== SCLY (Selenocysteine lyase) in Bos taurus ==

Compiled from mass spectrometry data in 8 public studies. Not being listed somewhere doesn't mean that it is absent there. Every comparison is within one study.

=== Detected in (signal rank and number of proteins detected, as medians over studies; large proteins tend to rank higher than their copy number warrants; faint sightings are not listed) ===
kidney: rank 890 of 5200 (1 study)
liver: rank 420 of 720 (1 study)
testis: rank 1400 of 4400 (1 study)
anterior pituitary: rank 1400 of 3800 (1 study)
submandibular gland: rank 1300 of 3100 (1 study)
rumen epithelium: rank 1800 of 3000 (1 study)
arcuate nucleus: rank 2500 of 4300 (1 study)

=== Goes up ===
small extracellular vesicles isolated by ultracentrifugation from foetal bovine serum; heat inactivation after EV depletion vs no heat inactivation: 2.2× (n=3)
small extracellular vesicles isolated by ultracentrifugation from foetal bovine serum; heat inactivation after EV depletion vs heat inactivation before EV depletion: 2.2× (n=3)